Gallus gallus Adapter molecule crk (CRK)

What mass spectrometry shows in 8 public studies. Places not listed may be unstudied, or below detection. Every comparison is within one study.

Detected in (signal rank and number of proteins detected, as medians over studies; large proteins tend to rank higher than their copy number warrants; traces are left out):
- brain — #870 of 6300 (1 study)
- midbrain — #1500 of 5800 (1 study)
- upper beak epithelium — #810 of 1500 (1 study)
- DF-1 cells — #1200 of 2800 (1 study)
- egg tooth — #860 of 1400 (1 study)
- DF-1 cells (Gallus gallus with Infectious bursal disease virus) — #1400 of 2900 (1 study)
- bursa of Fabricius (Gallus gallus with Reticuloendotheliosis virus) — #2000 of 5600 (1 study)
- embryonic fibroblasts — #1600 of 2300 (1 study)
- liver — #2500 of 5300 (1 study)
- DT40 cells — #3700 of 6100 (1 study)